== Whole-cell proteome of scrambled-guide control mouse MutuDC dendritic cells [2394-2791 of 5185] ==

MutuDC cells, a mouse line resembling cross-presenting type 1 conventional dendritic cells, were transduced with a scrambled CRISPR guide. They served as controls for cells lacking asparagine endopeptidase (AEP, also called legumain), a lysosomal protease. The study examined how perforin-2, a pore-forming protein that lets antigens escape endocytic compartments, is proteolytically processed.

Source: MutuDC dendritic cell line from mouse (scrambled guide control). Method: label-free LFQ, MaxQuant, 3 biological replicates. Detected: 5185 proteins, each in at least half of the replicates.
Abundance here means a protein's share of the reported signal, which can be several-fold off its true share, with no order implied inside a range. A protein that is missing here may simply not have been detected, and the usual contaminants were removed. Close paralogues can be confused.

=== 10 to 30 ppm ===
gene	protein_name
Aarsd1	Alanyl-tRNA editing protein Aarsd1
Abcb7	Iron-sulfur clusters transporter ABCB7, mitochondrial
Abcd1	ATP-binding cassette sub-family D member 1
Abi3	ABI gene family member 3
Abraxas2	BRISC complex subunit Abraxas 2
Abt1	Activator of basal transcription 1
Acap2	Arf-GAP with coiled-coil, ANK repeat and PH domain-containing protein 2
Acsf3	Malonate--CoA ligase ACSF3, mitochondrial
Acsl3	Fatty acid CoA ligase Acsl3
Actr10	Actin-related protein 10
Aftph	Aftiphilin
Agfg2	Arf-GAP domain and FG repeat-containing protein 2
Akap9	A-kinase anchor protein 9
Akt2	RAC-beta serine/threonine-protein kinase
Aldh3b1	Aldehyde dehydrogenase family 3 member B1
Anapc1	Anaphase-promoting complex subunit 1
Ap3s1	AP-3 complex subunit sigma-1
Apool	MICOS complex subunit Mic27
Arap1	Arf-GAP with Rho-GAP domain, ANK repeat and PH domain-containing protein 1
Arfgap1	ADP-ribosylation factor GTPase-activating protein 1
Arfgef2	Brefeldin A-inhibited guanine nucleotide-exchange protein 2
Arhgap25	Rho GTPase-activating protein 25
Arhgap5	Rho GTPase-activating protein 5
Arl8a	ADP-ribosylation factor-like protein 8A
Armc6	Armadillo repeat-containing protein 6
Arpc1a	Actin-related protein 2/3 complex subunit 1A
Atad1	Outer mitochondrial transmembrane helix translocase
Atl2	Atlastin-2
Atpaf2	ATP synthase mitochondrial F1 complex assembly factor 2
Atxn2	Ataxin-2
Aup1	Lipid droplet-regulating VLDL assembly factor AUP1
Babam1	BRISC and BRCA1-A complex member 1
Bag1	BAG family molecular chaperone regulator 1
Bcl2l13	Bcl-2-like protein 13
Brd7	Bromodomain-containing protein 7
Cadm1	Cell adhesion molecule 1
Carm1	Histone-arginine methyltransferase CARM1
Casp7	Caspase-7
Cc2d1a	Coiled-coil and C2 domain-containing protein 1A
Ccdc102a	Coiled-coil domain-containing protein 102A
Ccdc134	Coiled-coil domain-containing protein 134
Ccnt1	Cyclin-T1
Ccz1	Vacuolar fusion protein CCZ1 homolog
Cd82	CD82 antigen
Cdca8	Borealin
Cdyl	Chromodomain Y-like protein
Chaf1a	Chromatin assembly factor 1 subunit A
Champ1	Chromosome alignment-maintaining phosphoprotein 1
Chchd2	Coiled-coil-helix-coiled-coil-helix domain-containing protein 2
Chd8	Chromodomain-helicase-DNA-binding protein 8
Ciao1	Probable cytosolic iron-sulfur protein assembly protein CIAO1
Cks1b	Cyclin-dependent kinases regulatory subunit 1
Clpp	ATP-dependent Clp protease proteolytic subunit, mitochondrial
Cluh	Clustered mitochondria protein homolog
Cmc2	COX assembly mitochondrial protein 2 homolog
Coa3	Cytochrome c oxidase assembly factor 3 homolog, mitochondrial
Cog4	Conserved oligomeric Golgi complex subunit 4
Cog7	Conserved oligomeric Golgi complex subunit 7
Col4a2	Collagen alpha-2(IV) chain
Commd2	COMM domain-containing protein 2
Coro2a	Coronin-2A
Csnk1d	Casein kinase I isoform delta
Ctc1	CST complex subunit CTC1
Ctdp1	RNA polymerase II subunit A C-terminal domain phosphatase
Ctdspl2	CTD small phosphatase-like protein 2
Ctla2b	Protein CTLA-2-beta
Ctsh	Pro-cathepsin H
Cwc15	Spliceosome-associated protein CWC15 homolog
Cyld	Ubiquitin carboxyl-terminal hydrolase CYLD
Czib	CXXC motif containing zinc binding protein
Dcp1a	mRNA-decapping enzyme 1A
Dctn3	Dynactin subunit 3
Dctn4	Dynactin subunit 4
Dctpp1	dCTP pyrophosphatase 1
Ddhd2	Triacylglycerol hydrolase DDHD2
Ddx20	Probable ATP-dependent RNA helicase DDX20
Dennd4b	DENN domain-containing protein 4B
Dimt1	Dimethyladenosine transferase
Dlg1	Disks large homolog 1
Dlgap5	Disks large-associated protein 5
Dnajc11	DnaJ homolog subfamily C member 11
Dnase2	Deoxyribonuclease-2-alpha
Dnttip2	Deoxynucleotidyltransferase terminal-interacting protein 2
Dr1	Protein Dr1
Dtx3l	E3 ubiquitin-protein ligase DTX3L
Dync2h1	Cytoplasmic dynein 2 heavy chain 1
Ebp	3-beta-hydroxysteroid-Delta(8),Delta(7)-isomerase
Ece1	Endothelin-converting enzyme 1
Ehd4	EH domain-containing protein 4
Eif1ad	Probable RNA-binding protein EIF1AD
Eif2ak2	Interferon-induced, double-stranded RNA-activated protein kinase
Eif2b4	Translation initiation factor eIF2B subunit delta
Eif4e2	Eukaryotic translation initiation factor 4E type 2
Eif4ebp1	Eukaryotic translation initiation factor 4E-binding protein 1
Elp2	Elongator complex protein 2
Emc7	Endoplasmic reticulum membrane protein complex subunit 7
Enah	Protein enabled homolog
Entpd1	Ectonucleoside triphosphate diphosphohydrolase 1
Eny2	Transcription and mRNA export factor ENY2
Epn1	Epsin-1
Ergic1	Endoplasmic reticulum-Golgi intermediate compartment protein 1
Ethe1	Persulfide dioxygenase ETHE1, mitochondrial
Exoc2	Exocyst complex component 2
Exoc4	Exocyst complex component 4
Exoc8	Exocyst complex component 8
Exosc5	Exosome complex component RRP46
Exosc8	Exosome complex component RRP43
Fads1	Acyl-CoA (8-3)-desaturase
Fam114a2	Protein FAM114A2
Fam136a	Protein FAM136A
Fam98b	Protein FAM98B
Fhl3	Four and a half LIM domains protein 3
Fhod1	FH1/FH2 domain-containing protein 1
Flot2	Flotillin-2
Fto	Alpha-ketoglutarate-dependent dioxygenase FTO
Fyn	Tyrosine-protein kinase Fyn
Galk1	Galactokinase
Gamt	Guanidinoacetate N-methyltransferase
Gatd1	Glutamine amidotransferase-like class 1 domain-containing protein 1
Gcc2	GRIP and coiled-coil domain-containing protein 2
Gdi1	Rab GDP dissociation inhibitor alpha
Gemin5	Gem-associated protein 5
Get4	Golgi to ER traffic protein 4 homolog
Gng12	Guanine nucleotide-binding protein G(I)/G(S)/G(O) subunit gamma-12
Gnl2	Nucleolar GTP-binding protein 2
Golt1b	Vesicle transport protein GOT1B
Grsf1	G-rich sequence factor 1
Gtf3c1	General transcription factor 3C polypeptide 1
Gtf3c4	General transcription factor 3C polypeptide 4
Gyg1	Glycogenin-1
H6pd	GDH/6PGL endoplasmic bifunctional protein
Hagh	Hydroxyacylglutathione hydrolase, mitochondrial
Hbs1l	HBS1-like protein
Heatr5a	HEAT repeat-containing protein 5A
Hic1	Hypermethylated in cancer 1 protein
Hltf	Helicase-like transcription factor
Hps5	BLOC-2 complex member HPS5
Hsd17b7	3-keto-steroid reductase/17-beta-hydroxysteroid dehydrogenase 7
Hspa1a/Hspa1b	Heat shock 70 kDa protein 1A
Igf2r	Cation-independent mannose-6-phosphate receptor
Ikbkb	Inhibitor of nuclear factor kappa-B kinase subunit beta
Inppl1	Phosphatidylinositol 3,4,5-trisphosphate 5-phosphatase 2
IntS13	Integrator complex subunit 13
Ints5	Integrator complex subunit 5
Ipo4	Importin-4
Irf2bp1	Interferon regulatory factor 2-binding protein 1
Isg20l2	Interferon-stimulated 20 kDa exonuclease-like 2
Isoc2a	Isochorismatase domain-containing protein 2A
Isy1	Pre-mRNA-splicing factor ISY1 homolog
Itga5	Integrin alpha-5
Itgal	Integrin alpha-L
Jaml	Junctional adhesion molecule-like
Jmjd6	Bifunctional arginine demethylase and lysyl-hydroxylase JMJD6
Jund	Transcription factor JunD
Kdm2a	Lysine-specific demethylase 2A
Kif20b	Kinesin-like protein KIF20B
Kif2c	Kinesin-like protein KIF2C
Klc4	Kinesin light chain 4
Kmo	Kynurenine 3-monooxygenase
Kmt2a	Histone-lysine N-methyltransferase 2A
Kntc1	Kinetochore-associated protein 1
Kpna1	Importin subunit alpha-5
Lacc1	Purine nucleoside phosphorylase LACC1
Lactb2	Endoribonuclease LACTB2
Las1l	Ribosomal biogenesis protein LAS1L
Lemd3	Inner nuclear membrane protein Man1
Lipa	Lysosomal acid lipase/cholesteryl ester hydrolase
Lrrc8c	Volume-regulated anion channel subunit LRRC8C
Lrrfip2	Leucine-rich repeat flightless-interacting protein 2
Lsg1	Large subunit GTPase 1 homolog
Maea	E3 ubiquitin-protein transferase MAEA
Map1lc3b	Microtubule-associated protein 1 light chain 3 beta
Map2k4	Dual specificity mitogen-activated protein kinase kinase 4
Max	Protein max
Mbd2	Methyl-CpG-binding domain protein 2
Mccc2	Methylcrotonoyl-CoA carboxylase beta chain, mitochondrial
Mcfd2	Multiple coagulation factor deficiency protein 2 homolog
Mcl1	Induced myeloid leukemia cell differentiation protein Mcl-1 homolog
Mcrip1	Mapk-regulated corepressor-interacting protein 1
Mdc1	Mediator of DNA damage checkpoint protein 1
Mecr	Enoyl-[acyl-carrier-protein] reductase, mitochondrial
Med24	Mediator of RNA polymerase II transcription subunit 24
Melk	Maternal embryonic leucine zipper kinase
Memo1	Protein MEMO1
Mfap1b/Mfap1a	Microfibrillar-associated protein 1B
Minpp1	Multiple inositol polyphosphate phosphatase 1
Mkln1	Muskelin
Mocs3	Adenylyltransferase and sulfurtransferase MOCS3
Mrpl11	Large ribosomal subunit protein uL11m
Mrpl15	Large ribosomal subunit protein uL15m
Mrpl37	Large ribosomal subunit protein mL37
Mrpl39	Large ribosomal subunit protein mL39
Mrpl4	Large ribosomal subunit protein uL4m
Mrpl46	Large ribosomal subunit protein mL46
Mrpl49	Large ribosomal subunit protein mL49
Mrpl50	Large ribosomal subunit protein mL50
Mrps28	Small ribosomal subunit protein bS1m
Mrps30	Large ribosomal subunit protein mL65
Mrps34	Small ribosomal subunit protein mS34
Mrps5	Small ribosomal subunit protein uS5m
Mrtfa	Myocardin-related transcription factor A
Msto1	Protein misato homolog 1
Mtarc2	Mitochondrial amidoxime reducing component 2
Mtor	Serine/threonine-protein kinase mTOR
Ncapg2	Condensin-2 complex subunit G2
Ncaph2	Condensin-2 complex subunit H2
Ncoa3	Nuclear receptor coactivator 3
Ndufa2	NADH dehydrogenase [ubiquinone] 1 alpha subcomplex subunit 2
Ndufa5	NADH dehydrogenase [ubiquinone] 1 alpha subcomplex subunit 5
Ndufa7	NADH dehydrogenase [ubiquinone] 1 alpha subcomplex subunit 7
Ndufc2	NADH dehydrogenase [ubiquinone] 1 subunit C2
Ndufs5	NADH dehydrogenase [ubiquinone] iron-sulfur protein 5
Necap2	Adaptin ear-binding coat-associated protein 2
Ngdn	Neuroguidin
Nipsnap2	Protein NipSnap homolog 2
Nit2	Omega-amidase NIT2
Nle1	Notchless protein homolog 1
Nln	Neurolysin, mitochondrial
Nmd3	60S ribosomal export protein NMD3
Nob1	RNA-binding protein NOB1
Nop14	Nucleolar protein 14
Nqo2	Ribosyldihydronicotinamide dehydrogenase [quinone]
Nt5c	5'(3')-deoxyribonucleotidase, cytosolic type
Nudcd1	NudC domain-containing protein 1
Nudt2	Bis(5'-nucleosyl)-tetraphosphatase [asymmetrical]
Nup43	Nucleoporin Nup43
Nusap1	Nucleolar and spindle-associated protein 1
Os9	Protein OS-9
Osgep	tRNA N6-adenosine threonylcarbamoyltransferase
Paf1	RNA polymerase II-associated factor 1 homolog
Parp3	Protein mono-ADP-ribosyltransferase PARP3
Parp9	Protein mono-ADP-ribosyltransferase PARP9
Parvb	Beta-parvin
Pcbd2	Pterin-4-alpha-carbinolamine dehydratase 2
Pcnt	Pericentrin
Pcyox1	Prenylcysteine oxidase 1
Pdlim2	PDZ and LIM domain protein 2
Pef1	Peflin
Pex11b	Peroxisomal membrane protein 11B
Pex19	Peroxisomal biogenesis factor 19
Pgm2	Phosphopentomutase
Pgm3	Phosphoacetylglucosamine mutase
Pgrmc1	Membrane-associated progesterone receptor component 1
Phc2	Polyhomeotic-like protein 2
Pigk	GPI-anchor transamidase
Pip4k2b	Phosphatidylinositol 5-phosphate 4-kinase type-2 beta
Pla2g4a	Cytosolic phospholipase A2
Plcb3	1-phosphatidylinositol 4,5-bisphosphate phosphodiesterase beta-3
Plekhf2	Pleckstrin homology domain-containing family F member 2
Plekho1	Pleckstrin homology domain-containing family O member 1
Pogz	Pogo transposable element with ZNF domain
Pole	DNA polymerase epsilon catalytic subunit A
Pole3	DNA polymerase epsilon subunit 3
Polr1a	DNA-directed RNA polymerase I subunit RPA1
Polr1c	DNA-directed RNA polymerases I and III subunit RPAC1
Polr1d	DNA-directed RNA polymerases I and III subunit RPAC2
Polr2i	DNA-directed RNA polymerase II subunit RPB9
Polr2j	DNA-directed RNA polymerase II subunit RPB11
Polr2l	DNA-directed RNA polymerases I, II, and III subunit RPABC5
Pomp	Proteasome maturation protein
Ppfibp2	Liprin-beta-2
Ppie	Peptidyl-prolyl cis-trans isomerase E
Ppig	Peptidyl-prolyl cis-trans isomerase G
Ppil3	Peptidyl-prolyl cis-trans isomerase-like 3
Ppp1cb	Serine/threonine-protein phosphatase PP1-beta catalytic subunit
Ppp1r10	Serine/threonine-protein phosphatase 1 regulatory subunit 10
Ppp1r9b	Neurabin-2
Ppp2r5a	Serine/threonine-protein phosphatase 2A 56 kDa regulatory subunit alpha isoform
Ppp3r1	Calcineurin subunit B type 1
Prcp	Lysosomal Pro-X carboxypeptidase
Prkcb	Protein kinase C beta type
Prkd3	Serine/threonine-protein kinase D3
Prkrip1	PRKR-interacting protein 1
Prpsap1	Phosphoribosyl pyrophosphate synthase-associated protein 1
Prrc2a	Protein PRRC2A
Prune1	Exopolyphosphatase PRUNE1
Psme3ip1	PSME3-interacting protein
Ptcd3	Small ribosomal subunit protein mS39
Pum1	Pumilio homolog 1
Pwp1	Periodic tryptophan protein 1 homolog
Pym1	Partner of Y14 and mago
Q91V76	Ester hydrolase C11orf54 homolog
Qpct	Glutaminyl-peptide cyclotransferase
Rab5a	Ras-related protein Rab-5A
Rbm26	RNA-binding protein 26
Rbm27	RNA-binding protein 27
Rbm4	RNA-binding protein 4
Rbm42	RNA-binding protein 42
Rbm5	RNA-binding protein 5
Rbm7	RNA-binding protein 7
Recql	ATP-dependent DNA helicase Q1
Rin3	Ras and Rab interactor 3
Riok1	Serine/threonine-protein kinase RIO1
Riox1	Ribosomal oxygenase 1
Rmdn3	Regulator of microtubule dynamics protein 3
Rnaseh2b	Ribonuclease H2 subunit B
Rnf114	E3 ubiquitin-protein ligase RNF114
Rpl22l1	Ribosomal protein eL22-like 1
Rrp1b	Ribosomal RNA processing protein 1 homolog B
Rrp7a	Ribosomal RNA-processing protein 7 homolog A
Rrp9	U3 small nucleolar RNA-interacting protein 2
Runx1	Runt-related transcription factor 1
Runx3	Runt-related transcription factor 3
Rwdd1	RWD domain-containing protein 1
S100a10	Protein S100-A10
Sash3	SAM and SH3 domain-containing protein 3
Sbno1	Protein strawberry notch homolog 1
Scaf8	SR-related and CTD-associated factor 8
Scarb2	Lysosome membrane protein 2
Scly	Selenocysteine lyase
Scrib	Protein scribble homolog
Sec11c	Signal peptidase complex catalytic subunit SEC11C
Selenoh	Selenoprotein H
Selenot	Thioredoxin reductase-like selenoprotein T
Serpinb6	Serpin B6
Sh3glb2	Endophilin-B2
Slc25a13	Electrogenic aspartate/glutamate antiporter SLC25A13, mitochondrial
Smap1	Stromal membrane-associated protein 1
Smarcad1	SWI/SNF-related matrix-associated actin-dependent regulator of chromatin subfamily A containing DEAD/H box 1
Smpd4	Sphingomyelin phosphodiesterase 4
Snap29	Synaptosomal-associated protein 29
Sp1	Transcription factor Sp1
Sppl2a	Signal peptide peptidase-like 2A
Sqle	Squalene monooxygenase
Srgap3	SLIT-ROBO Rho GTPase-activating protein 3
Stam2	Signal transducing adapter molecule 2
Stap1	Signal-transducing adaptor protein 1
Strn4	Striatin-4
Stx17	Syntaxin-17
Sugp1	SURP and G-patch domain-containing protein 1
Sumf1	Formylglycine-generating enzyme
Sumo3	Small ubiquitin-related modifier 3
Sun1	SUN domain-containing protein 1
Swi5	DNA repair protein SWI5 homolog
Syap1	Synapse-associated protein 1
Synj2bp	Synaptojanin-2-binding protein
Sypl1	Synaptophysin-like protein 1
Taf6	Transcription initiation factor TFIID subunit 6
Taf9/Taf9b	Transcription initiation factor TFIID subunit 9
Terf2	Telomeric repeat-binding factor 2
Tgfbi	Transforming growth factor-beta-induced protein ig-h3
Thada	tRNA (32-2'-O)-methyltransferase regulator THADA
Themis2	Protein THEMIS2
Thoc1	THO complex subunit 1
Thumpd1	THUMP domain-containing protein 1
Thumpd3	tRNA (guanine(6)-N(2))-methyltransferase THUMP3
Timd4	T-cell immunoglobulin and mucin domain-containing protein 4
Timm8a1/Timm8a2	Mitochondrial import inner membrane translocase subunit Tim8 A
Tlr9	Toll-like receptor 9
Tmed3	Transmembrane emp24 domain-containing protein 3
Tmed4	Transmembrane emp24 domain-containing protein 4
Tmem165	Putative divalent cation/proton antiporter TMEM165
Tnfaip2	Tumor necrosis factor alpha-induced protein 2
Tns3	Tensin-3
Tor3a	Torsin-3A
Tox4	TOX high mobility group box family member 4
Tram1	Translocating chain-associated membrane protein 1
Trappc12	Trafficking protein particle complex subunit 12
Trappc13	Trafficking protein particle complex subunit 13
Trim25	E3 ubiquitin/ISG15 ligase TRIM25
Trim33	E3 ubiquitin-protein ligase TRIM33
Triobp	TRIO and F-actin-binding protein
Ttc27	Tetratricopeptide repeat protein 27
Ttc39a	Tetratricopeptide repeat protein 39A
Ttc39b	Tetratricopeptide repeat protein 39B
Tubgcp3	Gamma-tubulin complex component 3
Tut1	Speckle targeted PIP5K1A-regulated poly(A) polymerase
Txndc15	Thioredoxin domain-containing protein 15
Txndc9	Thioredoxin domain-containing protein 9
Uap1l1	UDP-N-acetylhexosamine pyrophosphorylase-like protein 1
Ube2q1	Ubiquitin-conjugating enzyme E2 Q1
Ubfd1	Ubiquitin domain-containing protein UBFD1
Ubqln4	Ubiquilin-4
Ubr7	Putative E3 ubiquitin-protein ligase UBR7
Ubxn7	UBX domain-containing protein 7
Ufsp2	Ufm1-specific protease 2
Uqcrq	Cytochrome b-c1 complex subunit 8
Usf2	Upstream stimulatory factor 2
Usp19	Ubiquitin carboxyl-terminal hydrolase 19
Usp25	Ubiquitin carboxyl-terminal hydrolase 25
Utp6	U3 small nucleolar RNA-associated protein 6 homolog
Vma22	Vacuolar ATPase assembly protein VMA22
Vps16	Vacuolar protein sorting-associated protein 16 homolog
Vps39	Vam6/Vps39-like protein
Vps4a	Vacuolar protein sorting-associated protein 4A
Vps50	Syndetin
Wac	WW domain-containing adapter protein with coiled-coil
Washc4	WASH complex subunit 4
Wbp2	WW domain-binding protein 2
Wdr4	tRNA (guanine-N(7)-)-methyltransferase non-catalytic subunit WDR4
Wiz	Protein Wiz
Wwp2	NEDD4-like E3 ubiquitin-protein ligase WWP2
Zcchc8	Zinc finger CCHC domain-containing protein 8
Znf385a	Zinc finger protein 385A
Znf451	E3 SUMO-protein ligase ZNF451
Znf512	Zinc finger protein 512
Znf706	Zinc finger protein 706
Znrd2	Protein ZNRD2